== MRPL44 (Large ribosomal subunit protein mL44) in Bos taurus ==

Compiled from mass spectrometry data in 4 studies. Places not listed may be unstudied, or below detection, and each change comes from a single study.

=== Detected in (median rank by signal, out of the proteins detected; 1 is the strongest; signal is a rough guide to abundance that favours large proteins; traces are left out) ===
  myoblasts  no. 1300 of 4800 (1 study)
  kidney  no. 1900 of 5200 (1 study)
  granulosa cells  no. 2500 of 4100 (1 study)

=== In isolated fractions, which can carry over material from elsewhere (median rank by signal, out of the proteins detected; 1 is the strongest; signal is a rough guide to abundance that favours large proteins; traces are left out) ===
  heart, mitochondria  no. 620 of 3500 (1 study)